**Cytochrome c oxidase subunit 4 (cox4i2.S), Xenopus laevis**

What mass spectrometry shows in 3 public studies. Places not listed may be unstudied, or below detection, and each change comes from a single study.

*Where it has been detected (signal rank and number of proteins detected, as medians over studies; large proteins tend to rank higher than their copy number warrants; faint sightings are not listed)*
- animal cap blastomeres; no. 200 of 740 (1 study)

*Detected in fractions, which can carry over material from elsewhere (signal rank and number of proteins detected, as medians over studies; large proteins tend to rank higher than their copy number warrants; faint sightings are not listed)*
- D11 blastomere, aspirated subcellular portion; no. 270 of 1200 (1 study)
- egg extract, sucrose gradient fraction; no. 460 of 2000 (1 study)